== Protein composition of PWK/PhJ mouse heart tissue (1 to 246 of 493) ==

Heart tissue was taken from PWK/PhJ mice, a wild-derived strain used as a model for severe diet-induced fatty liver disease and steatohepatitis. The mice came from a study that fed animals of both sexes either a standard chow or a high-fat, high-sugar Western diet. The study used that design to ask how liver disease affects the heart. Proteins were identified by label-free LC-MS/MS, and this page ranks them by how often each was detected in heart tissue.

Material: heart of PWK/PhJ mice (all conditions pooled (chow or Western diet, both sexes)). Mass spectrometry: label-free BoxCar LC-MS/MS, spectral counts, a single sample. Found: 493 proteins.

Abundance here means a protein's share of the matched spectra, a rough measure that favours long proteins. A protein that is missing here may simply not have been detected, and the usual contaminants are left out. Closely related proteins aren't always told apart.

gene_name,protein_name,abundance (%)
Ttn,Titin,12
Myh6,Myosin-6,4.6
Actn2,Alpha-actinin-2,1.2
Mybpc3,"Myosin-binding protein C, cardiac-type",1.1
Myom2,Myomesin-2,0.91
Atp5f1a,"ATP synthase F(1) complex subunit alpha, mitochondrial",0.87
Aco2,"Aconitate hydratase, mitochondrial",0.87
Mb,Myoglobin,0.86
Ogdh,2-oxoglutarate dehydrogenase complex component E1,0.84
Hbb-b1,Hemoglobin subunit beta-1,0.82
Atp2a2,Sarcoplasmic/endoplasmic reticulum calcium ATPase 2,0.81
Atp5f1b,"ATP synthase F(1) complex catalytic subunit beta, mitochondrial",0.79
Des,Desmin,0.7
Alb,Albumin,0.69
Myom1,Myomesin-1,0.69
Hadha,"Trifunctional enzyme subunit alpha, mitochondrial",0.65
Tpm1,Tropomyosin alpha-1 chain,0.63
Nnt,"NAD(P) transhydrogenase, mitochondrial",0.6
Slc25a4,ADP/ATP translocase 1,0.59
Hadhb,"Trifunctional enzyme subunit beta, mitochondrial",0.59
Pygm,"Glycogen phosphorylase, muscle form",0.59
Tf,Serotransferrin,0.57
Immt,MICOS complex subunit Mic60,0.57
Vcl,Vinculin,0.55
Hba,Hemoglobin subunit alpha,0.55
Hspa9,"Stress-70 protein, mitochondrial",0.52
Myh7,Myosin-7,0.52
Ndufs1,"NADH-ubiquinone oxidoreductase 75 kDa subunit, mitochondrial",0.5
Dsp,Desmoplakin,0.49
Acadvl,"Very long-chain specific acyl-CoA dehydrogenase, mitochondrial",0.47
Ckmt2,"Creatine kinase S-type, mitochondrial",0.47
Acaa2,"3-ketoacyl-CoA thiolase, mitochondrial",0.47
Myl3,Myosin light chain 3,0.46
Idh2,"Isocitrate dehydrogenase [NADP], mitochondrial",0.46
Got2,"Aspartate aminotransferase, mitochondrial",0.46
Ldb3,LIM domain-binding protein 3,0.46
Atp1a1,Sodium/potassium-transporting ATPase subunit alpha-1,0.45
Acsl1,Long-chain-fatty-acid--CoA ligase 1,0.43
Mdh2,"Malate dehydrogenase, mitochondrial",0.42
Aldoa,Fructose-bisphosphate aldolase A,0.42
Pkm,Pyruvate kinase PKM,0.42
Etfdh,"Electron transfer flavoprotein-ubiquinone oxidoreductase, mitochondrial",0.41
Plec,Plectin,0.41
Sdha,"Succinate dehydrogenase [ubiquinone] flavoprotein subunit, mitochondrial",0.41
Acadl,"Long-chain specific acyl-CoA dehydrogenase, mitochondrial",0.4
Gapdh,Glyceraldehyde-3-phosphate dehydrogenase,0.4
Tnni3,"Troponin I, cardiac muscle",0.4
Ckm,Creatine kinase M-type,0.39
Hsp90ab1,Heat shock protein HSP 90-beta,0.39
Uqcrc1,"Cytochrome b-c1 complex subunit 1, mitochondrial",0.39
Hspd1,"60 kDa heat shock protein, mitochondrial",0.39
Tnnt2,"Troponin T, cardiac muscle",0.38
Hspa8,Heat shock cognate 71 kDa protein,0.37
Acadm,"Medium-chain specific acyl-CoA dehydrogenase, mitochondrial",0.37
Pfkm,"ATP-dependent 6-phosphofructokinase, muscle type",0.37
Uqcrc2,"Cytochrome b-c1 complex subunit 2, mitochondrial",0.37
Sptbn1,"Spectrin beta chain, non-erythrocytic 1",0.37
Ndufv1,"NADH dehydrogenase [ubiquinone] flavoprotein 1, mitochondrial",0.36
Sucla2,"Succinate--CoA ligase [ADP-forming] subunit beta, mitochondrial",0.35
Crat,Carnitine O-acetyltransferase,0.35
Cs,"Citrate synthase, mitochondrial",0.35
Tufm,"Elongation factor Tu, mitochondrial",0.35
Idh3a,"Isocitrate dehydrogenase [NAD] subunit alpha, mitochondrial",0.33
Acat1,"Acetyl-CoA acetyltransferase, mitochondrial",0.33
Myl2,"Myosin regulatory light chain 2, ventricular/cardiac muscle isoform",0.33
Srl,Sarcalumenin,0.32
Col6a3,Collagen alpha-3(VI) chain,0.32
Dld,"Dihydrolipoyl dehydrogenase, mitochondrial",0.32
Eno1,Alpha-enolase,0.32
Pdha1,"Pyruvate dehydrogenase E1 component subunit alpha, somatic form, mitochondrial",0.32
Gpi,Glucose-6-phosphate isomerase,0.31
Hadh,"Hydroxyacyl-coenzyme A dehydrogenase, mitochondrial",0.31
Atp5pb,"ATP synthase peripheral stalk subunit b, mitochondrial",0.3
Pgk1,Phosphoglycerate kinase 1,0.3
Fh,"Fumarate hydratase, mitochondrial",0.3
Eef2,Elongation factor 2,0.3
Hspg2,Basement membrane-specific heparan sulfate proteoglycan core protein,0.3
Sptan1,"Spectrin alpha chain, non-erythrocytic 1",0.29
Hsdl2,Hydroxysteroid dehydrogenase-like protein 2,0.29
Got1,"Aspartate aminotransferase, cytoplasmic",0.29
Oxct1,"Succinyl-CoA:3-ketoacid coenzyme A transferase 1, mitochondrial",0.28
Myoz2,Myozenin-2,0.28
Slc25a13,"Electrogenic aspartate/glutamate antiporter SLC25A13, mitochondrial",0.28
Vdac1,Non-selective voltage-gated ion channel VDAC1,0.28
Apoa1,Apolipoprotein A-I,0.27
Fabp3,"Fatty acid-binding protein, heart",0.27
Eef1a2,Elongation factor 1-alpha 2,0.27
Lmna,Prelamin-A/C,0.27
Etfb,Electron transfer flavoprotein subunit beta,0.27
Idh3b,Isocitrate dehydrogenase,0.27
Dlat,"Dihydrolipoyllysine-residue acetyltransferase component of pyruvate dehydrogenase complex, mitochondrial",0.27
Tpi1,Triosephosphate isomerase,0.27
Etfa,"Electron transfer flavoprotein subunit alpha, mitochondrial",0.26
Lama2,Laminin subunit alpha-2,0.26
Ldhb,L-lactate dehydrogenase B chain,0.26
Nebl,Nebulette,0.26
Tubb4b,Tubulin beta-4B chain,0.25
Hk1,Hexokinase-1,0.25
Vim,Vimentin,0.23
Ndufa10,"NADH dehydrogenase [ubiquinone] 1 alpha subcomplex subunit 10, mitochondrial",0.23
Ech1,"Delta(3,5)-Delta(2,4)-dienoyl-CoA isomerase, mitochondrial",0.23
Obscn,Obscurin,0.23
Slc25a11,Mitochondrial 2-oxoglutarate/malate carrier protein,0.23
Ryr2,Ryanodine receptor 2,0.23
Ldha,L-lactate dehydrogenase A chain,0.23
Atp5f1c,"ATP synthase F(1) complex subunit gamma, mitochondrial",0.22
Decr1,"2,4-dienoyl-CoA reductase [(3E)-enoyl-CoA-producing], mitochondrial",0.22
Tuba4a,Tubulin alpha-4A chain,0.22
Cpt2,"Carnitine O-palmitoyltransferase 2, mitochondrial",0.22
Msn,Moesin,0.22
Pdhb,"Pyruvate dehydrogenase E1 component subunit beta, mitochondrial",0.22
Phb2,Prohibitin-2,0.22
Sdhb,"Succinate dehydrogenase [ubiquinone] iron-sulfur subunit, mitochondrial",0.21
Uqcrb,Cytochrome b-c1 complex subunit 7,0.21
Slc25a3,Solute carrier family 25 member 3,0.21
Acads,"Short-chain specific acyl-CoA dehydrogenase, mitochondrial",0.21
Cryab,Alpha-crystallin B chain,0.21
Cat,Catalase,0.21
Cpt1b,"Carnitine O-palmitoyltransferase 1, muscle isoform",0.21
Idh3g,"Isocitrate dehydrogenase [NAD] subunit gamma 1, mitochondrial",0.21
Mdh1,"Malate dehydrogenase, cytoplasmic",0.2
Hibch,"3-hydroxyisobutyryl-CoA hydrolase, mitochondrial",0.2
Ndufv2,"NADH dehydrogenase [ubiquinone] flavoprotein 2, mitochondrial",0.2
Casq2,Calsequestrin-2,0.2
Akr1b1,Aldo-keto reductase family 1 member B1,0.2
Hspa5,Endoplasmic reticulum chaperone BiP,0.2
Eno3,Beta-enolase,0.2
Aldh2,"Aldehyde dehydrogenase, mitochondrial",0.19
Atp5po,"ATP synthase peripheral stalk subunit OSCP, mitochondrial",0.19
Ak1,Adenylate kinase isoenzyme 1,0.19
Coq8a,"Atypical kinase COQ8A, mitochondrial",0.19
Suclg1,"Succinate--CoA ligase [ADP/GDP-forming] subunit alpha, mitochondrial",0.19
H4c1,Histone H4,0.19
Eci1,"Enoyl-CoA delta isomerase 1, mitochondrial",0.19
Aldob,Fructose-bisphosphate aldolase B,0.19
Flnc,Filamin-C,0.19
Aldh6a1,"Methylmalonate-semialdehyde/malonate-semialdehyde dehydrogenase [acylating], mitochondrial",0.18
Fga,Fibrinogen alpha chain,0.18
Ywhag,14-3-3 protein gamma,0.18
Ndufa9,"NADH dehydrogenase [ubiquinone] 1 alpha subcomplex subunit 9, mitochondrial",0.18
Dlst,"Dihydrolipoyllysine-residue succinyltransferase component of 2-oxoglutarate dehydrogenase complex, mitochondrial",0.18
Pgam2,Phosphoglycerate mutase 2,0.18
Aifm1,"Apoptosis-inducing factor 1, mitochondrial",0.18
Prdx1,Peroxiredoxin-1,0.18
Lamc1,Laminin subunit gamma-1,0.18
Nme2,Nucleoside diphosphate kinase B,0.18
Ndufb10,NADH dehydrogenase [ubiquinone] 1 beta subcomplex subunit 10,0.18
Cox5b,"Cytochrome c oxidase subunit 5B, mitochondrial",0.17
Sod2,"Superoxide dismutase [Mn], mitochondrial",0.17
Cycs,"Cytochrome c, somatic",0.17
Csrp3,Cysteine and glycine-rich protein 3,0.17
Gatd3,"Glutamine amidotransferase-like class 1 domain-containing protein 3, mitochondrial",0.17
Anxa6,Annexin A6,0.17
Phb1,Prohibitin 1,0.17
Pgm1,Phosphoglucomutase-1,0.17
Uqcrfs1,"Cytochrome b-c1 complex subunit Rieske, mitochondrial",0.17
Prdx6,Peroxiredoxin-6,0.17
Col6a1,Collagen alpha-1(VI) chain,0.16
Actb,"Actin, cytoplasmic 1",0.16
Tnnc1,"Troponin C, slow skeletal and cardiac muscles",0.16
Slc25a12,"Electrogenic aspartate/glutamate antiporter SLC25A12, mitochondrial",0.16
Hpx,Hemopexin,0.16
Ndufa6,NADH dehydrogenase [ubiquinone] 1 alpha subcomplex subunit 6,0.16
Dhrs4,Dehydrogenase/reductase SDR family member 4,0.16
Atp5pd,"ATP synthase peripheral stalk subunit d, mitochondrial",0.16
Sod1,Superoxide dismutase [Cu-Zn],0.16
Cox4i1,"Cytochrome c oxidase subunit 4 isoform 1, mitochondrial",0.16
Ndufb9,NADH dehydrogenase [ubiquinone] 1 beta subcomplex subunit 9,0.16
Vcp,Transitional endoplasmic reticulum ATPase,0.16
Ahnak,AHNAK nucleoprotein,0.16
Cd36,Platelet glycoprotein 4,0.14
Echs1,"Enoyl-CoA hydratase, mitochondrial",0.14
Gstm1,Glutathione S-transferase Mu 1,0.14
Sorbs2,Sorbin and SH3 domain-containing protein 2,0.14
Cyc1,"Cytochrome c1, heme protein, mitochondrial",0.14
Ndufs2,"NADH dehydrogenase [ubiquinone] iron-sulfur protein 2, mitochondrial",0.14
Vdac2,Non-selective voltage-gated ion channel VDAC2,0.14
Suclg2,"Succinate--CoA ligase [GDP-forming] subunit beta, mitochondrial",0.14
Pygb,"Glycogen phosphorylase, brain form",0.14
Uqcrq,Cytochrome b-c1 complex subunit 8,0.14
Pkp2,Plakophilin-2,0.14
Cavin2,Caveolae-associated protein 2,0.14
Ctnna1,Catenin alpha-1,0.14
Fgg,Fibrinogen gamma chain,0.14
Smyd1,Histone-lysine N-methyltransferase Smyd1,0.14
Hspb1,Heat shock protein beta-1,0.14
Trim72,Tripartite motif-containing protein 72,0.14
P4hb,Protein disulfide-isomerase,0.14
Hnrnpa2b1,Heterogeneous nuclear ribonucleoproteins A2/B1,0.14
Prdx5,"Peroxiredoxin-5, mitochondrial",0.13
Nipsnap2,Protein NipSnap homolog 2,0.13
Ndufa8,NADH dehydrogenase [ubiquinone] 1 alpha subcomplex subunit 8,0.13
Cavin1,Caveolae-associated protein 1,0.13
Fabp4,"Fatty acid-binding protein, adipocyte",0.13
Anxa5,Annexin A5,0.13
Ivd,"Isovaleryl-CoA dehydrogenase, mitochondrial",0.13
Ndufa7,NADH dehydrogenase [ubiquinone] 1 alpha subcomplex subunit 7,0.12
Fth1,Ferritin heavy chain,0.12
Cox6b1,Cytochrome c oxidase subunit 6B1,0.12
Atp5pf,"ATP synthase peripheral stalk subunit F6, mitochondrial",0.12
Pdlim5,PDZ and LIM domain protein 5,0.12
Coq9,"Ubiquinone biosynthesis protein COQ9, mitochondrial",0.12
Prdx2,Peroxiredoxin-2,0.12
Crip2,Cysteine-rich protein 2,0.12
Scp2,Sterol carrier protein 2,0.12
Calr,Calreticulin,0.12
Anxa2,Annexin A2,0.12
Ywhae,14-3-3 protein epsilon,0.12
Glud1,"Glutamate dehydrogenase 1, mitochondrial",0.12
Ablim1,Actin-binding LIM protein 1,0.12
Park7,Parkinson disease protein 7 homolog,0.12
Chchd3,MICOS complex subunit Mic19,0.12
Hbb-b2,Hemoglobin subunit beta-2,0.11
Ndufs8,"NADH dehydrogenase [ubiquinone] iron-sulfur protein 8, mitochondrial",0.11
H3-3a,Histone H3.3,0.11
Hsd17b10,3-hydroxyacyl-CoA dehydrogenase type-2,0.11
Atp5me,"ATP synthase F(0) complex subunit e, mitochondrial",0.11
Cox6c,Cytochrome c oxidase subunit 6C,0.11
Ndufb7,NADH dehydrogenase [ubiquinone] 1 beta subcomplex subunit 7,0.11
Ndufs4,"NADH dehydrogenase [ubiquinone] iron-sulfur protein 4, mitochondrial",0.11
Cox5a,"Cytochrome c oxidase subunit 5A, mitochondrial",0.11
Macrod1,ADP-ribose glycohydrolase MACROD1,0.11
Rpl6,Large ribosomal subunit protein eL6,0.11
Lonp1,"Lon protease homolog, mitochondrial",0.11
Col6a2,Collagen alpha-2(VI) chain,0.11
Pebp1,Phosphatidylethanolamine-binding protein 1,0.11
Pdhx,"Pyruvate dehydrogenase protein X component, mitochondrial",0.11
Ass1,Argininosuccinate synthase,0.11
Hk2,Hexokinase-2,0.11
H2bc4,Histone H2B type 1-C/E/G,0.1
Uqcrh,"Cytochrome b-c1 complex subunit 6, mitochondrial",0.1
Myl7,"Myosin regulatory light chain 2, atrial isoform",0.1
Hint1,Adenosine 5'-monophosphoramidase HINT1,0.1
Gdi2,Rab GDP dissociation inhibitor beta,0.1
Lgals1,Galectin-1,0.1
Vdac3,Non-selective voltage-gated ion channel VDAC3,0.1
Myl4,Myosin light chain 4,0.1
H2ac4,Histone H2A type 1-B,0.1
Hp,Haptoglobin,0.1
Pzp,Pregnancy zone protein,0.1
Auh,"Methylglutaconyl-CoA hydratase, mitochondrial",0.1
Ndufs3,"NADH dehydrogenase [ubiquinone] iron-sulfur protein 3, mitochondrial",0.1
Cfl2,Cofilin-2,0.1
H1-2,Histone H1.2,0.1
Adh1,Alcohol dehydrogenase 1,0.1
Bhmt,Betaine--homocysteine S-methyltransferase 1,0.1

Sarcomeric proteins lead the list: titin, the alpha cardiac myosin heavy chain (well above the beta form, as expected for adult mouse heart), alpha-actinin-2, cardiac myosin-binding protein C and the myomesins. These are followed by many mitochondrial enzymes of oxidative phosphorylation, the citric acid cycle and fatty acid beta-oxidation, in keeping with the heart's heavy reliance on fat oxidation. Hemoglobin, albumin and transferrin reflect blood retained in the tissue. Values are each protein's share of all spectra counted, not amounts, and spectral counts favour very large proteins such as titin.